## Homo sapiens RHOF – Rho-related GTP-binding protein RhoF

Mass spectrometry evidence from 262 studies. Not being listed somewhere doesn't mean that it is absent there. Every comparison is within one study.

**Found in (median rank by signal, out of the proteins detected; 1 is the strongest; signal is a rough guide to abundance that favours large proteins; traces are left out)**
- platelets: rank 1000 of 3500 (5 studies, 830 to 2400)
- H1944 cells: rank 920 of 2700 (1 study)
- monocyte-derived mature dendritic cells: rank 1200 of 3900 (1 study)
- mature monocyte-derived dendritic cells: rank 1200 of 3800 (1 study)
- SNU-C5 cells (Homo sapiens with Escherichia coli): rank 1800 of 9100 (1 study)
- blood platelets: rank 1000 of 2600 (4 studies, 930 to 1300)
- JHOC-5 cells: rank 1700 of 6900 (2 studies, 1600 to 1800)
- monocyte-derived mature dendritic cells (Homo sapiens with Human alphaherpesvirus 1): rank 1300 of 3900 (1 study)
- mature monocyte-derived dendritic cells (Homo sapiens with human herpesvirus 1): rank 1300 of 3800 (1 study)
- SNU-C5 cells: rank 1900 of 8000 (1 study)
- CD4+CCR6+ T cells: rank 1500 of 5000 (1 study)
- intestinal organoid monolayers (Homo sapiens with microbial community): rank 1700 of 6300 (1 study)
- monocyte-derived mature dendritic cells (Homo sapiens with Human alphaherpesvirus 2): rank 1400 of 3900 (1 study)
- mature monocyte-derived dendritic cells (Homo sapiens with human herpesvirus 2): rank 1400 of 3800 (1 study)
- HT-29 cells: rank 2000 of 7500 (3 studies, 1300 to 6000)
- low-grade serous ovarian carcinoma cell lines: rank 1800 of 5500 (1 study)
- A549 cells (Homo sapiens with Simian adenovirus Y25 with Severe acute respiratory syndrome coronavirus 2): rank 2000 of 6400 (1 study)
- A549 cells (Homo sapiens with Influenza A virus): rank 2300 of 8600 (3 studies, 2300 to 4400)
- jejunal enterocytes: rank 2000 of 6200 (1 study)
- SU.86.86 cells: rank 2300 of 7900 (1 study)
- LM3 cells: rank 1900 of 5300 (1 study)
- NUGC-4 cells: rank 1300 of 2300 (1 study)
- articular chondrocytes: rank 2300 of 7200 (1 study)
- HPAF-II cells: rank 1900 of 4900 (1 study)
- jejunal enteroids: rank 2300 of 6700 (1 study)
- Panc 10.05 cells: rank 2100 of 5500 (1 study)
- NCI-H292 cells: rank 1300 of 2000 (1 study)
- CaOV3 cells: rank 2100 of 5000 (1 study)
- T cells: rank 1900 of 4200 (4 studies, 1000 to 2700)
- KM12 cells: rank 2500 of 6700 (1 study)
- NCI-H2030 cells: rank 2400 of 6200 (1 study)
- SK-OV-3 cells: rank 1900 of 3900 (2 studies, 670 to 3200)
- DLD-1 cells: rank 2500 of 6600 (5 studies, 1400 to 5100)
- H441 cells: rank 2700 of 7700 (2 studies, 2100 to 3400)
- A549 cells (Homo sapiens with Human adenovirus C serotype 5): rank 2400 of 5600 (1 study)
- Huh7 cells: rank 2600 of 7000 (6 studies, 2300 to 6700)
- NCI-H1568 cells: rank 2700 of 7200 (1 study)
- low-grade serous ovarian cancer cells: rank 1900 of 3400 (1 study)
- EBC-1 cells: rank 2800 of 7100 (1 study)
- LS180 cells: rank 3600 of 11000 (1 study)
- CD4+ T cells: rank 3100 of 7700 (2 studies, 1800 to 4400)
- intestinal epithelial cell monolayers: rank 2600 of 5500 (1 study)
- AsPC-1 cells: rank 2900 of 6700 (1 study)
- CD4+ CAR-T cells: rank 2600 of 5100 (1 study)
- memory T cells: rank 2700 of 5500 (1 study)
- MDA-MB-231 cells: rank 3100 of 7000 (8 studies, middle half 2600 to 4700)
- RERF-LC-KJ cells: rank 2100 of 3300 (1 study)
- HCT116 cells: rank 3100 of 6700 (15 studies, middle half 2800 to 3700)
- peripheral blood mononuclear cells: rank 2900 of 6100 (4 studies, 2700 to 3400)
- NIH:OVCAR-3 cells: rank 2700 of 4900 (1 study)
- monocyte-derived macrophages: rank 2700 of 5000 (4 studies, 2000 to 3500)
- KM12C cells: rank 3100 of 6800 (1 study)
- blood neutrophils: rank 2400 of 4000 (7 studies, 1000 to 3100)
- A549-hACE2 cells: rank 3100 of 6700 (1 study)
- TEX cells: rank 3200 of 6800 (1 study)
- A549-hACE2 cells (Homo sapiens with Severe acute respiratory syndrome coronavirus 2): rank 3200 of 6700 (1 study)
- Capan-2 cells: rank 2700 of 4900 (1 study)
- KM12SM cells: rank 3200 of 6700 (1 study)
- jejunal mucosa: rank 3100 of 6400 (1 study)
- CD8+ CAR-T cells: rank 3100 of 6400 (1 study)
- vertebra bone marrow: rank 2900 of 5400 (1 study)
- HepG2 cells: rank 3600 of 8200 (9 studies, middle half 2900 to 5400)
- T2 cells: rank 2700 of 4700 (1 study)
- A549-ACE2 cells (Homo sapiens with Severe acute respiratory syndrome coronavirus 2): rank 3000 of 5700 (1 study)
- A549-ACE2 cells (Homo sapiens with Severe acute respiratory syndrome-related coronavirus): rank 3000 of 5700 (1 study)
- gastric cancer cell lines: rank 3500 of 7500 (1 study)
- head and neck squamous cell carcinoma tumor: rank 3900 of 9200 (1 study)
- A549 cells (Homo sapiens with Influenza B virus): rank 3000 of 5300 (1 study)
- iPSC-derived microglia: rank 3300 of 6700 (2 studies, 3300 to 3400)
- enteroids: rank 3200 of 6300 (1 study)
- A549 cells: rank 3400 of 6900 (21 studies, middle half 2800 to 4400)
- pelvis bone marrow: rank 3100 of 5500 (1 study)
- microglia: rank 3500 of 7200 (1 study)
- naive T cells: rank 3000 of 5400 (1 study)
- PC-3 cells: rank 3600 of 7500 (4 studies, 3300 to 3900)
- KG-1 cells: rank 3300 of 6000 (1 study)
- SW480 cells: rank 3700 of 7700 (4 studies, 2800 to 4600)
- PEO1 cells: rank 3400 of 6300 (1 study)
- SW620 cells: rank 3500 of 6800 (1 study)
- GP2d cells: rank 3500 of 6700 (1 study)
- A549-ACE2 cells: rank 3300 of 5700 (1 study)
- A375 cells: rank 3800 of 7500 (2 studies, 3400 to 4200)
- HMy2.C1R cells: rank 3900 of 7700 (1 study)
- UT-7 cells: rank 3400 of 5900 (1 study)
- Ramos cells: rank 3700 of 6700 (2 studies, 3000 to 4400)
- PSN1 cells: rank 4200 of 8900 (1 study)
- A1847 cells: rank 3000 of 4400 (1 study)
- T24 cells: rank 4000 of 7700 (2 studies, 2400 to 5600)
- SKOV3-IP1 cells: rank 3600 of 6300 (1 study)
- RKO cells: rank 3300 of 5200 (3 studies, 1900 to 4700)
- DU145 cells: rank 3600 of 6200 (2 studies, 3400 to 3800)
- colon organoids: rank 4000 of 7400 (1 study)
- HUVEC-CS cells: rank 3600 of 5900 (1 study)
- HEL cells: rank 3500 of 5500 (1 study)
- U2OS cells: rank 3700 of 6200 (4 studies, 990 to 4500)
- SKM-1 cells: rank 3700 of 6000 (1 study)
- bronchial epithelial cells (Homo sapiens with Severe acute respiratory syndrome coronavirus 2): rank 3500 of 5400 (1 study)
- proximal tubular epithelial cells: rank 3800 of 6400 (1 study)
- 22Rv1 cells: rank 3700 of 6000 (3 studies, 3500 to 3700)
- 2-cell embryo: rank 3700 of 6100 (1 study)
- Caco-2 cells (Homo sapiens with Severe acute respiratory syndrome coronavirus 2): rank 3500 of 5200 (1 study)
- Kasumi-1 cells: rank 3500 of 5200 (2 studies, 3100 to 3800)
- HL-60 cells: rank 3700 of 5800 (2 studies, 3500 to 3900)
- renal proximal tubular epithelial cells: rank 3900 of 6400 (1 study)
- Calu-3 cells: rank 4200 of 7400 (1 study)
- ME-1 cells: rank 3700 of 5800 (1 study)
- Caco-2 cells: rank 3500 of 5200 (1 study)
- KG-1a cells: rank 3800 of 6000 (1 study)
- LS1034 cells: rank 4400 of 7900 (1 study)
- OVCAR-3 cells: rank 4600 of 8700 (2 studies, 3500 to 5700)
- kidney cortex: rank 3900 of 6200 (1 study)
- Huh7 cells (Homo sapiens with MERS coronavirus): rank 4200 of 6900 (1 study)
- renal proximal tubular epithelial cells (Homo sapiens with BK polyomavirus): rank 4000 of 6400 (1 study)
- HPAC cells: rank 4000 of 6100 (1 study)
- THP-1 cells: rank 4000 of 6200 (2 studies, 3800 to 4100)
- PLB-985 cells: rank 3900 of 5900 (1 study)
- MCF10A cells: rank 4400 of 7300 (4 studies, 3900 to 6500)
- H1299 cells: rank 4500 of 7500 (2 studies, 3900 to 5000)
- HCCLM3 cells: rank 4000 of 5800 (1 study)
- OVCAR-8 cells: rank 4200 of 6600 (1 study)
- lung: rank 4900 of 8800 (3 studies, 3000 to 5600)
- retinal pigment epithelium: rank 4400 of 7100 (1 study)
- RC-K8 cells: rank 4600 of 7800 (1 study)
- LM2 cells: rank 4500 of 7400 (1 study)
- HEL92.1.7 cells: rank 4100 of 5800 (1 study)
- OV231 cells: rank 4500 of 7200 (1 study)
- MCF7 cells: rank 4900 of 8400 (4 studies, 3500 to 5700)
- trophectoderm-like cells: rank 5000 of 8600 (1 study)
- Calu-3 cells (Homo sapiens with Severe acute respiratory syndrome coronavirus 2): rank 4700 of 7500 (2 studies, 4600 to 4700)
- MIA PaCa-2 cells: rank 4600 of 7300 (2 studies, 4200 to 5100)
- MFM223 and MDA-MB-231 cells: rank 4500 of 6900 (1 study)
- AML cells: rank 4500 of 6600 (1 study)
- HAP1 cells: rank 4900 of 7800 (4 studies, 3900 to 5400)
- ovarian tumor: rank 5200 of 8900 (1 study)
- U937 cells: rank 4700 of 7300 (1 study)
- embryoid bodies: rank 5500 of 9500 (1 study)
- OV81.2 cells: rank 4800 of 7200 (1 study)
- placenta barrier model: rank 4800 of 7200 (1 study)
- KYSE-270 cells: rank 5200 of 8300 (1 study)
- induced pluripotent stem cells: rank 5700 of 9600 (1 study)
- kidney tubular epithelial cells: rank 5600 of 9200 (1 study)
- Jurkat cells: rank 5100 of 7700 (5 studies, 4200 to 5700)
- cultured cancer cells: rank 5400 of 8300 (1 study)
- ARPE-19 cells: rank 5400 of 8300 (1 study)
- MV4-11 cells: rank 5400 of 8400 (2 studies, 5000 to 5900)
- iPSC-derived cardiomyocytes: rank 6300 of 11000 (1 study)
- PANC-1 cells: rank 5500 of 8200 (2 studies, 5400 to 5500)
- OCI-Ly1 cells: rank 5400 of 7900 (1 study)
- HEK293T cells: rank 5300 of 7800 (1 study)
- prefrontal cortex: rank 5600 of 8500 (1 study)
- prostate cancer cells: rank 6100 of 9600 (1 study)
- mobilized peripheral blood CD34+ cells: rank 5800 of 8300 (1 study)
- colorectal tumor: rank 6600 of 10000 (1 study)

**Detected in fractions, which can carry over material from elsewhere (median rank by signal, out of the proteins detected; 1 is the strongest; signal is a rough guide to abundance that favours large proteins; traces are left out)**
- virions (Zaire ebolavirus with Homo sapiens): rank 120 of 3300 (1 study)
- C91/PL cells, virions (Homo sapiens with Human T-lymphotropic virus 1): rank 390 of 2100 (1 study)
- MCF10A cells, extracellular vesicles: rank 570 of 2100 (1 study)
- HIPEC cells, extracellular vesicles: rank 620 of 2200 (1 study)
- amniotic fluid, extracellular vesicles: rank 820 of 3400 (3 studies, 410 to 1400)
- A549 cells, early endosomes (Homo sapiens with Influenza A virus): rank 1300 of 7400 (1 study)
- A549 cells, late endosomes (Homo sapiens with Influenza A virus): rank 1500 of 7200 (1 study)
- Jurkat cells, extracellular vesicles: rank 1300 of 4600 (1 study)

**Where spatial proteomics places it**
- plasma membrane: U2OS cells, HCC827 cells, HEK293 cells, CFBE41o- cells, A549 cells

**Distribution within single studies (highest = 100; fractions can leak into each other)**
- pancreas cancer cell lines 100, biliary tract cancer cell lines 89, prostate cancer cell lines 89, ovary cancer cell lines 86, down to central nervous system cancer cell lines 12
- HCC1937 cells 100, MCF7 cells 96, HCC1954 cells 67, HCC1569 cells 55, down to HCC1187 cells 36
- CAL-51 cells 100, MCF7 cells 90, BT-20 cells 72, T47D cells 61, down to HCC1419 cells 28
- TALL-104 cells 100, COG-LL-355h cells 78, CCRF-HSB-2 cells 65, P12-ICHIKAWA cells 65, down to NALM-6 cells 14
- SU.86.86 cells 100, KYSE-270 cells 13, TT cells 1
- PLC/PRF/5 cells 100, HuH-1 cells 36, Hep3B cells 12, HepG2 cells 11, down to PH5CH hepatocytes 3
- NCI-H2030 cells 100, Jurkat cells 32, MCF7 cells 28, A431 cells 13, down to SK-MEL-2 cells 10
- Panc 10.05 cells 100, AsPC-1 cells 64, HPAC cells 29, PANC-1 cells 15, down to SW1990 cells 8
- PLC/PRF/5 cells 100, HuH-1 cells 36, Hep3B cells 13, HepG2 cells 11, down to PH5CH-LTm cells 2
- JHOC-5 cells 100, CaOV3 cells 91, NIH:OVCAR-3 cells 59, SK-OV-3 cells 19, down to KURAMOCHI cells 18
- fractions of MDA-MB-231 cells: small extracellular vesicles 100, motile vesicles 89, blebbisomes 80, large extracellular vesicles 24

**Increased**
- human A375 melanoma cells; riboflavin-deficient vs 1 µM riboflavin medium, 96 h: 1.6x (n=5)
- human A375 melanoma cells; riboflavin-deficient vs 1 µM riboflavin medium, 144 h: 1.8x (n=5)
- extracellular vesicles isolated from human amniotic fluid; term vs second trimester gestation: 2.6x (n=6)
- primary normal human bronchial epithelial cells (NHBE) grown in culture; SARS-CoV-2 infection vs mock, both vehicle-treated: 2.9x (n=6)
- human C3A hepatocellular carcinoma cells; 3D culture vs 2D culture: 2.1x (n=3)
- human Calu-3 lung adenocarcinoma cells; alpha variant SARS-CoV-2 (7 days) vs not infected: 1.4x (n=3)
- primary chronic lymphocytic leukemia B cells from peripheral blood of patients, cultured ex vivo; 12 h after BCR stimulation vs before stimulation: 2.8x (n=6)
- primary chronic lymphocytic leukemia B cells from peripheral blood of patients, cultured ex vivo; 24 h after BCR stimulation vs before stimulation: 6.6x (n=6)
- primary chronic lymphocytic leukemia B cells from peripheral blood of patients, cultured ex vivo; 48 h after BCR stimulation vs before stimulation: 4.5x (n=6)
- primary chronic lymphocytic leukemia B cells from peripheral blood of patients, cultured ex vivo; 96 h after BCR stimulation vs before stimulation: 3.6x (n=6)
- differentiated epithelial cells of human colon organoids grown in vitro vs stem cells of human colon organoids grown in vitro; differentiated cells vs stem cells: 3.2x (n=3)
- goblet cells of human colon organoids grown in vitro vs stem cells of human colon organoids grown in vitro; goblet cells vs stem cells: 2x (n=3)
- human HCT116 colorectal cancer cells; CSC-enriched spheroids in serum-free 3D culture vs adherent parental cells in serum-containing medium: 1.8x (n=3)
- human HepG2 cells; DFX (iron chelator) treatment vs untreated: 1.4x (n=3)
- human HT29 colorectal cancer cells; PHD2 and GSTP1 double knockout vs control: 1.6x (n=3)
- human HT-29 colorectal adenocarcinoma cells; 25 µM mitragynine (24 h) vs DMSO vehicle: 1.5x (n=5)
- human HT-29 colorectal adenocarcinoma cells; 50 µM mitragynine (24 h) vs DMSO vehicle: 2.4x (n=5)
- induced hepatocytes differentiated from human iPSCs in culture vs human induced pluripotent stem cells; induced hepatocytes vs iPSCs, both control: quantified only in iHep control (n=5)
- human Ff-I01 iPSCs differentiated into hepatocyte-like cells in 2D culture; day 4 of differentiation vs day 0 iPSCs: 1.9x (n=2)
- human Ff-I01 iPSCs differentiated into hepatocyte-like cells in 2D culture; day 7 of differentiation vs day 0 iPSCs: 2.2x (n=3)
- human Ff-I01 iPSCs differentiated into hepatocyte-like cells in 2D culture; day 9 of differentiation vs day 0 iPSCs: 2.2x (n=3)
- human Ff-I01 iPSCs differentiated into hepatocyte-like cells in 2D culture; day 11 of differentiation vs day 0 iPSCs: 2.4x (n=3); this study has 3 more such comparisons
- human jejunal enteroids derived from adult stem cells; basal-out suspension culture vs Matrigel culture, both in differentiation medium for 6 days: 1.6x (n=4)
- human jejunal enteroids derived from adult stem cells; apical-out suspension culture vs Matrigel culture, both in differentiation medium for 6 days: 1.7x (n=4)
- human MDA-MB-231 breast cancer cells; palbociclib (7 days) vs DMSO, in serum-containing medium: 1.6x (n=2)
- human MEG-01 megakaryoblastic cells; wild-type FLI1 overexpression vs empty vector: 1.6x (n=4)
- surface proteins of human monocyte-derived macrophages differentiated in culture from CD14+ blood monocytes; interleukin-4 (M2a polarisation) vs M-CSF-only control: 4x (n=2)
- human SW1222 colorectal cancer cells; hypoxia vs normoxia, both at pH 6.4: 4x (n=3)
- trophoblast organoids derived from human trophoblast stem cells; BAP1 overexpression vs control: 1.8x (n=3)

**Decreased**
- human 22Rv1 prostate cancer cells vs human RWPE-1 benign prostate epithelial cells; 22Rv1 prostate cancer cells vs benign RWPE-1 cells, both in MEM: 2.8x (n=3)
- human A1847 ovarian cancer cells; dBET6-resistant vs parental: 2x (n=4)
- human A1847 ovarian cancer cells; thalidomide-degrader-resistant vs parental: 2.1x (n=4)
- human A431 epidermoid carcinoma cells; gefitinib (48 h) vs untreated, both with control siRNA: 1.3x (n=3)
- human A549 lung carcinoma cells; PRDX6 knockdown vs control siRNA: quantified only in Control (n=3)
- primary B cells isolated from human peripheral blood and cultured; EBV infection (28 days) vs uninfected: 1.8x (n=3)
- human Calu-3 cells; SARS-CoV-2 infection (24 h) vs mock: 1.3x (n=3)
- embryoid bodies differentiated from human hi12 iPSCs vs human hi12 induced pluripotent stem cells; embryoid bodies vs iPSCs: 1.9x (n=3)
- human HCC827 lung adenocarcinoma cells; gefitinib-resistant HCC827/GR vs parental HCC827: 2.2x (n=3)
- human HCT116 cells; indisulam (24 h) vs DMSO: 1.6x (n=6)
- human HMC3 microglial cells; Torin2 (24 h) vs DMSO: 1.6x (n=3)
- human Huh7.5 hepatoma cells transduced with lentivirus; Zika virus infection vs mock, in empty-vector control cells: quantified only in control mock (n=4)
- human iPSC-derived cells carrying doxycycline-inducible NGN2, cultured feeder-free; day 7 of neuronal induction vs undifferentiated iPSCs: quantified only in iPSC (n=3)
- human iPSC-derived cells carrying doxycycline-inducible NGN2, cultured feeder-free; day 14 of neuronal induction vs undifferentiated iPSCs: 3.1x (n=3)
- chronically BRAF-inhibitor adapted human K029A melanoma cells; pitavastatin (24 h) vs DMSO, in LacZ-expressing cells: 1.7x (n=3)
- human LNCaP prostate cancer cells vs human RWPE-1 benign prostate epithelial cells; LNCaP prostate cancer cells vs benign RWPE-1 cells, both in MEM: quantified only in RWPE-1 MEM (n=3)
- lung tissue of non-small cell lung cancer patients; lung tumor vs normal tumor-adjacent tissue: 2.9x (n=25)
- membrane proteins from human lung adenocarcinoma cell lines; CL1-5 cell line vs CL1-0 cell line: 1.8x (n=3)
- early-stage non-small cell lung cancer tumours; squamous cell carcinoma vs adenocarcinoma: 1.4x (n=32)
- early-stage non-small cell lung cancer tumours; large cell neuroendocrine carcinoma vs adenocarcinoma: 1.5x (n=10)
- human MDA-MB-231 breast cancer cells; actinomycin D (18 h) vs untreated: 1.9x (n=5)
- human RWPE-1 benign prostate epithelial cells; KSFM vs MEM culture medium in RWPE-1 cells: 2.2x (n=3)
- human naive pluripotent stem cells differentiated in 2D culture toward trophectoderm; 2% DMSO vs N2B27 medium without DMSO: 2.5x

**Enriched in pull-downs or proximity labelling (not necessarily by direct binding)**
- anti-HA pull-downs from human A375 melanoma cells; HA-EDEM2 pull-down vs empty vector pull-down: 11x (n=3)
- anti-HA pull-downs from human A549 cells constitutively expressing HA-tagged proteins; HA-ATL3 pull-down vs HA tag alone, mock-infected: 15x (n=4)
- anti-HA pull-downs from human A549 cells constitutively expressing HA-tagged proteins; HA-calnexin pull-down vs HA tag alone, mock-infected: 10x (n=4)
- anti-FLAG pull-downs from human BT-12 atypical teratoid rhabdoid tumor cells; 3xFLAG-AMBRA1 pull-down vs 3xFLAG alone: 2.6x (n=5)
- anti-GFP pull-downs from human U2OS cells; GFP-VPS4a pull-down vs GFP control pull-down: quantified only in VPS4a bait (n=3)

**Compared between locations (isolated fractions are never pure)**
- extracellular vesicles from conditioned medium of human Jurkat cells; 30,000 g pellet vs 10,000 g pellet: 2.2x higher (n=3)
- extracellular vesicles from conditioned medium of human Jurkat cells; 100,000 g pellet vs 10,000 g pellet: 2.4x higher (n=3)
- Homo sapiens; KURAMOCHI vs NIHOVCAR3 cells: 3x lower (n=6)
- Homo sapiens; KURAMOCHI vs CAOV3 cells: 5.1x lower (n=6)
- human SW480 colorectal cancer cells; small extracellular vesicles vs cell lysate: quantified only in SW480 sEV (n=3)
- human SW480 colorectal cancer cells; large extracellular vesicles vs cell lysate: quantified only in SW480 lEV (n=3)
- human SW480 colorectal cancer cells; small membrane-bound remnants vs cell lysate: quantified only in SW480 sMB-R (n=3)
- human SW620 colorectal cancer cells; small extracellular vesicles vs cell lysate: quantified only in SW620 sEV (n=3)
- human SW620 colorectal cancer cells; large extracellular vesicles vs cell lysate: quantified only in SW620 lEV (n=3)